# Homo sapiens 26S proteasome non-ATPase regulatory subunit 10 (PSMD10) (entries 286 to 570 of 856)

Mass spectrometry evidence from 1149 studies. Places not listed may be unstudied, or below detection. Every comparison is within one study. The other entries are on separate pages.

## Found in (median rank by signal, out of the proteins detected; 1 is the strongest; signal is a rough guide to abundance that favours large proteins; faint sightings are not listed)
• enteroids | no. 1900 of 6300 (1 study)
• pancreatic duct-like organoids | no. 1700 of 5200 (2 studies, 1600 to 1700)
• 1321N1 cells | no. 2400 of 11000 (1 study)
• WPMY-1 cells | no. 1300 of 3100 (1 study)
• kidney organoids | no. 1500 of 3800 (2 studies, 1200 to 1800)
• MNT-1 cells | no. 1800 of 5800 (2 studies, 1100 to 2400)
• brain endothelial cells | no. 2200 of 8500 (1 study)
• Ramos cells | no. 1600 of 4500 (5 studies, 1400 to 2200)
• lung endothelial cells | no. 2200 of 8500 (1 study)
• lung | no. 1600 of 4700 (7 studies, 790 to 4100)
• tear fluid | no. 1300 of 3000 (5 studies, 750 to 1500)
• COR-L24 cells | no. 2200 of 8500 (1 study)
• MM.1S cells | no. 1800 of 5600 (8 studies, middle half 1500 to 2000)
• HCCLM3 cells | no. 1800 of 5800 (1 study)
• NCI-H2030 cells | no. 1800 of 5600 (2 studies, 1200 to 2400)
• HL-60 cells | no. 1700 of 5400 (5 studies, 1200 to 2100)
• MCF7 and T47D cells | no. 2000 of 7400 (1 study)
• stem cell-derived cerebral organoids | no. 1800 of 5600 (1 study)
• coronary artery endothelial cells | no. 1500 of 3900 (4 studies, 790 to 2800)
• Merkel cell carcinoma xenograft tumor (Homo sapiens with Mus musculus) | no. 2500 of 11000 (1 study)
• amnion | no. 1100 of 2100 (1 study)
• high-grade glioma | no. 1600 of 4600 (1 study)
• frontal lobe | no. 1300 of 3000 (1 study)
• carotid atherosclerotic plaque | no. 1600 of 4400 (1 study)
• HaCaT cells | no. 1700 of 4900 (6 studies, 1100 to 2800)
• endothelial colony forming cells | no. 2200 of 8300 (1 study)
• PLB-985 cells | no. 1800 of 5900 (1 study)
• iPSC-derived macrophages | no. 1600 of 4500 (4 studies, 1100 to 3200)
• heart left ventricle | no. 1800 of 5600 (2 studies, 1700 to 1900)
• HFF-1 cells | no. 1700 of 4700 (4 studies, 930 to 3600)
• RPE1 cells | no. 1600 of 4600 (3 studies, 1300 to 1800)
• MIA PaCa-2 cells | no. 1700 of 5200 (12 studies, middle half 1300 to 2500)
• CFPAC-1 cells | no. 1100 of 2200 (2 studies, 1000 to 1300)
• SQ20B cells | no. 1400 of 3200 (1 study)
• BxPC-3 cells | no. 1400 of 3300 (3 studies, 1000 to 1400)
• middle temporal gyrus | no. 1400 of 3200 (1 study)
• HGEK-16 gingival keratinocytes (Homo sapiens with Aggregatibacter actinomycetemcomitans) | no. 1400 of 3300 (1 study)
• ovarian carcinoma | no. 1600 of 4400 (1 study)
• HEL92.1.7 cells | no. 1900 of 5800 (1 study)
• blood outgrowth endothelial cells | no. 2200 of 8300 (1 study)
• adipocytes | no. 1500 of 3700 (2 studies, 1200 to 1800)
• ML-2 cells | no. 1900 of 5800 (1 study)
• left atrium | no. 1800 of 5300 (1 study)
• HPDE cells | no. 1200 of 2500 (1 study)
• HAP1 cells | no. 2100 of 7000 (12 studies, middle half 1500 to 2700)
• hippocampus | no. 1600 of 4100 (2 studies, 1000 to 2100)
• SW480 and SW620 cells | no. 1500 of 3700 (1 study)
• SCaBER cells | no. 1800 of 5400 (1 study)
• induced hepatocytes | no. 1900 of 5900 (1 study)
• HFFF-TERT fibroblasts | no. 2100 of 6900 (2 studies, 1900 to 2300)
• cardiac organoids | no. 1800 of 5200 (2 studies, 1300 to 2300)
• esophagus | no. 1600 of 4100 (2 studies, 1100 to 2100)
• naive pluripotent stem cells | no. 1600 of 4300 (1 study)
• SK-MEL-28 cells | no. 2600 of 11000 (1 study)
• epithelial cells | no. 1300 of 2900 (1 study)
• urothelial tumor cells | no. 1500 of 3700 (1 study)
• HGEK-16 gingival keratinocytes | no. 1400 of 3100 (1 study)
• trophoblast stem cells | no. 1600 of 4400 (1 study)
• MUTZ-3 cells | no. 1600 of 4200 (1 study)
• epidermis of skin equivalent | no. 1500 of 3700 (1 study)
• paraganglioma | no. 1500 of 3500 (1 study)
• UM-UC-3 cells | no. 1600 of 4100 (2 studies, 1500 to 1700)
• cultured breast cell line | no. 2100 of 6900 (1 study)
• MDA-MB-231 cells | no. 1700 of 4700 (27 studies, middle half 1300 to 2100)
• T24 cells | no. 1900 of 5700 (3 studies, 1300 to 2200)
• cytotrophoblast progenitor cells | no. 1400 of 2900 (1 study)
• peripheral blood AML blasts | no. 1900 of 5500 (1 study)
• Ewing sarcoma xenograft tumors (Homo sapiens with Mus musculus) | no. 1900 of 5600 (1 study)
• sensorimotor cortex | no. 1400 of 3200 (1 study)
• interventricular septum | no. 1900 of 5400 (1 study)
• skin fibroblasts | no. 1600 of 4100 (4 studies, 1100 to 3300)
• QH cells | no. 1500 of 3500 (1 study)
• iPSC-derived microglia | no. 1700 of 4800 (4 studies, 820 to 3000)
• NB4 cells | no. 1800 of 4900 (2 studies, 1500 to 2100)
• H460 cells | no. 2100 of 6500 (1 study)
• gastric cancer cell lines | no. 2200 of 7500 (1 study)
• visceral adipose tissue | no. 1300 of 2500 (1 study)
• NUGC cells | no. 1200 of 2200 (1 study)
• MCF-7 cells | no. 1800 of 5000 (27 studies, middle half 1300 to 2500)
• MelJuSo cells | no. 2100 of 6700 (1 study)
• Flp-In 293 cells | no. 2200 of 7700 (1 study)
• SW48 cells | no. 1500 of 3400 (1 study)
• AC16 cells (Homo sapiens with Severe acute respiratory syndrome coronavirus 2) | no. 1700 of 4400 (1 study)
• SUIT-2 cells | no. 1200 of 2300 (2 studies, 1100 to 1300)
• pancreatic cancer cells | no. 2200 of 7000 (2 studies, 1100 to 3200)
• colon submucosa/wall | no. 1400 of 3000 (1 study)
• ocular surface | no. 1000 of 1600 (1 study)
• liver endothelial cells | no. 2400 of 8400 (1 study)
• HEK293 Flp-In cells | no. 2400 of 8400 (1 study)
• white matter | no. 1600 of 3600 (3 studies, 1500 to 2300)
• midbrain organoids | no. 2000 of 6300 (1 study)
• KMS-34 cells | no. 1800 of 4700 (1 study)
• pericytes (Homo sapiens with Human immunodeficiency virus 1 with Severe acute respiratory syndrome coronavirus 2) | no. 2100 of 6500 (1 study)
• glioblastoma cells | no. 1800 of 5000 (6 studies, 950 to 2800)
• pancreas | no. 2000 of 6200 (3 studies, 470 to 2500)
• A549 cells (Homo sapiens with Human adenovirus C serotype 5) | no. 1900 of 5600 (1 study)
• colon | no. 1800 of 4600 (4 studies, 1000 to 2500)
• DAOY cells | no. 2000 of 5900 (2 studies, 1200 to 2800)
• cervical squamous cell carcinoma cells | no. 2100 of 6300 (1 study)
• LM2 cells | no. 2200 of 7400 (1 study)
• skull | no. 1700 of 4200 (2 studies, 1200 to 2200)
• ovarian clear cell carcinoma cells | no. 2100 of 6100 (1 study)
• HFFF-TERT fibroblasts (Homo sapiens with Vaccinia virus) | no. 2200 of 6900 (2 studies, 2000 to 2400)
• Caco-2 cells | no. 1800 of 4900 (6 studies, 1200 to 2800)
• iPS cells | no. 2200 of 7100 (2 studies, 2100 to 2400)
• HCT-15 cells | no. 2000 of 5900 (2 studies, 1100 to 2900)
• IMR-90 cells | no. 2300 of 7500 (1 study)
• peripheral blood leukemia cells | no. 2000 of 5600 (3 studies, 1600 to 2000)
• MDA-MB-231-LM2 cells | no. 2000 of 5600 (1 study)
• Huh7 cells (Homo sapiens with Severe acute respiratory syndrome coronavirus 2) | no. 2000 of 5900 (2 studies, 1700 to 2400)
• monocytes (Homo sapiens with Zika virus) | no. 1400 of 2800 (1 study)
• medulloblastoma | no. 2300 of 7700 (2 studies, 2000 to 2600)
• K562 cells | no. 2100 of 5900 (21 studies, middle half 1500 to 2400)
• iPSC-derived astrocytes | no. 2200 of 6900 (3 studies, 910 to 3100)
• prostate cancer cells | no. 2400 of 8400 (2 studies, 1500 to 3400)
• rectal cancer | no. 1700 of 4000 (1 study)
• urothelial tumoroids | no. 1700 of 3800 (1 study)
• intestinal organoid monolayers (Homo sapiens with microbial community) | no. 2100 of 6300 (1 study)
• KURAMOCHI cells | no. 1900 of 5100 (1 study)
• EGI-1 cells | no. 2100 of 5800 (1 study)
• left ventricle | no. 2000 of 5600 (4 studies, 1700 to 2200)
• HT-1080 cells | no. 1900 of 5000 (5 studies, 350 to 2700)
• NCI-H23 cells | no. 2100 of 6100 (2 studies, 1900 to 2300)
• OCI-AML5 cells | no. 2100 of 5900 (1 study)
• Ishikawa cells | no. 2000 of 5400 (2 studies, 1500 to 2500)
• JeKo-1 cells | no. 2000 of 5500 (1 study)
• induced neurons | no. 2400 of 7600 (3 studies, 1400 to 3900)
• substantia nigra | no. 1900 of 4800 (3 studies, 1100 to 3000)
• hepatocyte-like cells | no. 1600 of 3300 (1 study)
• iPSC-derived cardiomyocytes | no. 2100 of 6100 (6 studies, 1200 to 3400)
• synovial fibroblasts | no. 1700 of 4100 (2 studies, 1300 to 2200)
• OV81.2 cells | no. 2300 of 7200 (1 study)
• iPSC-derived neural cells | no. 2500 of 8300 (1 study)
• tumor-associated macrophages | no. 1900 of 4700 (2 studies, 1100 to 2600)
• RC-K8 cells | no. 2400 of 7800 (1 study)
• synovial membrane | no. 2300 of 7000 (1 study)
• LUHMES cells | no. 1900 of 4700 (2 studies, 520 to 3300)
• TEX cells | no. 2300 of 6800 (1 study)
• ACH-3P cells | no. 1400 of 2600 (1 study)
• monocytes | no. 1500 of 3000 (3 studies, 1100 to 2200)
• SH-SY5Y cells | no. 2400 of 7500 (13 studies, middle half 2100 to 3700)
• SNU-C5 cells (Homo sapiens with Escherichia coli) | no. 2700 of 9100 (1 study)
• LS174T cells | no. 1900 of 4700 (2 studies, 1400 to 2500)
• melanoma | no. 2400 of 7300 (3 studies, 1600 to 3000)
• THP-1 macrophages | no. 2000 of 5200 (8 studies, middle half 1800 to 2600)
• AC16 cells | no. 2300 of 6500 (2 studies, 1900 to 2700)
• BT-20 cells | no. 2200 of 6000 (2 studies, 2100 to 2300)
• OE33 cells | no. 1900 of 4600 (2 studies, 1400 to 2400)
• nasal epithelium ALI culture | no. 1800 of 4300 (1 study)
• Capan-2 cells | no. 1400 of 2400 (3 studies, 1300 to 1700)
• brain | no. 2000 of 4900 (2 studies, 1900 to 2100)
• THP-1 cells | no. 2100 of 5500 (14 studies, middle half 1600 to 2400)
• NBL-S cells | no. 1800 of 3900 (1 study)
• neuroblastoma cells | no. 1800 of 3800 (1 study)
• iPSC-derived neurons | no. 2300 of 6800 (6 studies, 830 to 4200)
• astrocytes (Homo sapiens with Severe acute respiratory syndrome coronavirus 2) | no. 2100 of 5600 (1 study)
• urinary bladder | no. 1900 of 4600 (1 study)
• urothelial cells (Homo sapiens with BK polyomavirus) | no. 2500 of 7500 (1 study)
• BT-474 cells | no. 2200 of 5800 (4 studies, 2000 to 2900)
• MV4-11 cells | no. 2300 of 6300 (6 studies, 1600 to 4500)
• HCT116 cells | no. 2100 of 5400 (32 studies, middle half 1600 to 2600)
• PL45 cells | no. 1400 of 2500 (1 study)
• GP2d cells | no. 2300 of 6200 (1 study)
• breast | no. 2200 of 5900 (3 studies, 1800 to 2500)
• NALM-6 cells | no. 2600 of 8100 (1 study)
• hESC-derived organoids | no. 2400 of 7200 (1 study)
• nasal epithelium ALI culture (Homo sapiens with Severe acute respiratory syndrome coronavirus 2) | no. 1900 of 4300 (1 study)
• bone marrow mesenchymal stromal cells | no. 2200 of 5800 (1 study)
• T-REx-293 cells | no. 2400 of 7100 (2 studies, 1500 to 3300)
• dermal fibroblasts | no. 2100 of 5300 (6 studies, 1100 to 3300)
• urothelial cells | no. 2500 of 7500 (1 study)
• U2OS cells | no. 2000 of 4800 (14 studies, middle half 1800 to 2600)
• skin | no. 1900 of 4200 (6 studies, 1100 to 3400)
• cancer-associated fibroblasts | no. 2400 of 6700 (2 studies, 1900 to 2900)
• HK-2 cells | no. 2000 of 4600 (2 studies, 1900 to 2100)
• medulloblastoma tumor | no. 2700 of 8300 (1 study)
• bone marrow stromal stem cells | no. 1800 of 3700 (1 study)
• hepatic stellate cells | no. 2400 of 6400 (1 study)
• colon goblet cells | no. 2400 of 6800 (1 study)
• RKO cells | no. 2300 of 5900 (7 studies, 1400 to 3700)
• neutrophils | no. 1600 of 3100 (4 studies, 1000 to 2000)
• semen | no. 1200 of 1800 (1 study)
• SNU-C5 cells | no. 2600 of 8000 (1 study)
• MOLT-4 cells | no. 2200 of 5600 (2 studies, 1500 to 2900)
• left ventricle myocardium | no. 1500 of 2700 (1 study)
• CD34+ bone marrow cells | no. 1900 of 4100 (1 study)
• skeletal muscle fibers | no. 1400 of 2300 (4 studies, 870 to 1600)
• SK-BR-3 cells | no. 2200 of 5600 (3 studies, 1700 to 2400)
• WI-38 cells | no. 1500 of 2500 (1 study)
• sperm | no. 2100 of 5000 (3 studies, 1100 to 2600)
• TIG-3 cells | no. 2400 of 6700 (1 study)
• MCF10A cells | no. 2000 of 4400 (8 studies, middle half 1500 to 2600)
• H1299 cells | no. 2300 of 5900 (2 studies, 2200 to 2400)
• pericytes | no. 2400 of 6500 (1 study)
• MAST109 cells | no. 2800 of 8700 (1 study)
• liver spheroids | no. 2300 of 5900 (1 study)
• HT-29 cells | no. 2600 of 7500 (5 studies, 1300 to 3200)
• VL-17A cells | no. 2400 of 6100 (1 study)
• blood neutrophils | no. 1900 of 3900 (8 studies, middle half 1100 to 2100)
• SK-N-SH cells (Homo sapiens with West Nile virus) | no. 1700 of 3200 (1 study)
• 92-1 cells | no. 1600 of 2900 (1 study)
• imBMEP-A cells | no. 1800 of 3500 (1 study)
• DLD-1 cells | no. 2100 of 4600 (7 studies, 1300 to 4400)
• femoral artery | no. 1800 of 3600 (1 study)
• OVCAR-3 cells | no. 2800 of 8700 (2 studies, 2400 to 3200)
• KM12SM cells | no. 2500 of 6700 (1 study)
• valve interstitial cells | no. 2700 of 7600 (1 study)
• tonsil | no. 2200 of 5000 (1 study)
• OCI-AML2 cells | no. 2200 of 5200 (2 studies, 2100 to 2300)
• SW1463 cells | no. 2800 of 8600 (1 study)
• BeWo b30 cells | no. 1900 of 4000 (1 study)
• AsPC-1 cells | no. 1900 of 4000 (3 studies, 1300 to 3500)
• colon organoids | no. 2700 of 7500 (1 study)
• HFF-1 cells (Homo sapiens with Monkeypox virus) | no. 1700 of 3000 (1 study)
• UPMD2 cells | no. 1700 of 3200 (1 study)
• NCI-H1650 cells | no. 1800 of 3300 (1 study)
• premotor cortex | no. 1900 of 3700 (1 study)
• KCNR cells | no. 2900 of 8700 (1 study)
• A673 cells | no. 2400 of 5900 (2 studies, 2200 to 2500)
• right atrium | no. 2200 of 5200 (2 studies, 2000 to 2500)
• SEM cells | no. 2800 of 8100 (1 study)
• Mast97 cells | no. 2900 of 8700 (1 study)
• glioblastoma tumor | no. 1800 of 3100 (1 study)
• SK-HEP-1 cells | no. 1900 of 3600 (1 study)
• T cells | no. 1700 of 3000 (3 studies, 750 to 2000)
• neural stem cells | no. 2900 of 8400 (2 studies, 1400 to 4300)
• jejunal enterocytes | no. 2500 of 6200 (1 study)
• U-87 MG cells | no. 2800 of 7900 (2 studies, 1500 to 4100)
• colorectal adenoma | no. 2500 of 6300 (2 studies, 1700 to 3300)
• OKF6/TERT1 cells | no. 2000 of 4100 (1 study)
• organotypic epidermis | no. 2600 of 6700 (1 study)
• NB1 cells | no. 2900 of 8300 (2 studies, 2700 to 3100)
• Calu-3 cells | no. 2700 of 7400 (2 studies, 1600 to 3800)
• skeletal muscle myotubes | no. 1900 of 3400 (2 studies, 1400 to 2300)
• T47D cells | no. 2200 of 4800 (7 studies, 1200 to 2500)
• A375 cells | no. 2400 of 5900 (14 studies, middle half 1900 to 2900)
• T2 cells | no. 2200 of 4700 (1 study)
• foreskin fibroblasts | no. 2300 of 5100 (2 studies, 1200 to 3400)
• HCC1937 cells | no. 2000 of 4100 (1 study)
• A2780 cells | no. 2700 of 7300 (3 studies, 1100 to 3100)
• CD8+ T cells | no. 1700 of 2800 (2 studies, 1600 to 1800)
• placental villi (Homo sapiens with Zika virus) | no. 1800 of 3200 (1 study)
• Huh7 cells | no. 2800 of 7400 (9 studies, middle half 2100 to 3700)
• bone marrow leukemic blasts | no. 1500 of 2200 (1 study)
• granulosa cells | no. 1900 of 3400 (3 studies, 1700 to 2200)
• adrenal gland | no. 2400 of 5600 (2 studies, 1600 to 3200)
• peripheral blood mononuclear cells | no. 2500 of 6100 (4 studies, 910 to 3500)
• Huh1 cells | no. 2500 of 5900 (2 studies, 1300 to 3600)
• KM12C cells | no. 2700 of 6800 (1 study)
• brown adipocytes | no. 1800 of 3100 (1 study)
• C-28/I2 cells | no. 2000 of 3800 (1 study)
• intestinal epithelial cell monolayers | no. 2400 of 5500 (1 study)
• HEL cells | no. 2400 of 5500 (1 study)
• SK-N-BE(2) cells | no. 2600 of 6600 (2 studies, 2600 to 2700)
• dorsolateral prefrontal cortex | no. 1700 of 2800 (1 study)
• SK-N-SH cells (Homo sapiens with Japanese encephalitis virus) | no. 1800 of 3200 (1 study)
• hepatocytes | no. 2200 of 4500 (5 studies, 1900 to 3300)
• RD cells | no. 2900 of 7700 (2 studies, 2400 to 3300)
• iPSC-derived midbrain progenitor cells | no. 2700 of 6700 (1 study)
• RERF-LC-KJ cells | no. 1900 of 3300 (1 study)
• Panc 10.05 cells | no. 2400 of 5500 (1 study)
• AML blasts | no. 2300 of 5000 (1 study)
• SK-N-SH cells | no. 1900 of 3300 (1 study)
• RPTEC/TERT1 cells | no. 1900 of 3300 (2 studies, 990 to 2800)
• pancreatic neuroendocrine neoplasm | no. 2700 of 7000 (1 study)
• olfactory bulb | no. 1800 of 3000 (2 studies, 1600 to 2000)
• iris | no. 1700 of 2800 (1 study)
• colorectal tumor | no. 2300 of 5100 (4 studies, 2000 to 2700)
• skin-derived mast cells | no. 2100 of 4100 (1 study)
• THP-1 cells (Homo sapiens with Mycobacterium marinum) | no. 1800 of 3100 (1 study)
• pancreatic islets | no. 2300 of 4700 (3 studies, 1900 to 4200)
• temporal cortex | no. 2400 of 5300 (1 study)
• SW1990 cells | no. 2800 of 7000 (1 study)
• AML cells | no. 2600 of 6000 (3 studies, 2400 to 2600)
• LN-18 cells | no. 1600 of 2300 (1 study)
• JSQ-3 cells | no. 1900 of 3300 (1 study)
• bone marrow plasma cells | no. 2300 of 4900 (2 studies, 1400 to 3300)
• H4 cells | no. 2400 of 5100 (1 study)
• NCI-H838 cells | no. 1900 of 3100 (1 study)
• cerebellum | no. 2000 of 3700 (4 studies, 1500 to 2700)
• placental villi | no. 1900 of 3200 (1 study)
• osteosarcoma cells | no. 2800 of 7100 (1 study)
• soleus muscle | no. 2300 of 4700 (2 studies, 1500 to 3100)
• skeletal muscle | no. 1600 of 2400 (11 studies, middle half 1200 to 2200)
• PSN1 cells | no. 3200 of 8900 (1 study)